Title: Chlamydomonas reinhardtii CHLRE_01g039250v5 (Small ribosomal subunit protein uS5)

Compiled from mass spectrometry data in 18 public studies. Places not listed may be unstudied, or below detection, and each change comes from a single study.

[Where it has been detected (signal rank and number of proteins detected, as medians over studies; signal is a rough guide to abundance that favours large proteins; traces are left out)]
- cultured cells — rank 150 of 2400 (14 studies, middle half 110 to 170)

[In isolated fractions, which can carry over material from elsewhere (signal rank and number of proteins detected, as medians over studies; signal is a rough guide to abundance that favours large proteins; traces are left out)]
- cultured cells, extracellular vesicles — rank 140 of 1400 (1 study)
- cultured cells, thylakoids — rank 170 of 2200 (1 study)
- cultured cells, nucleus — rank 120 of 460 (1 study)
- cultured cells, membranes — rank 370 of 1800 (1 study)

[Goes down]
- Chlamydomonas reinhardtii CC-4349 cells grown photoautotrophically | very low CO2 (24 h) vs high CO2, in wild type | 1.6× (n=6)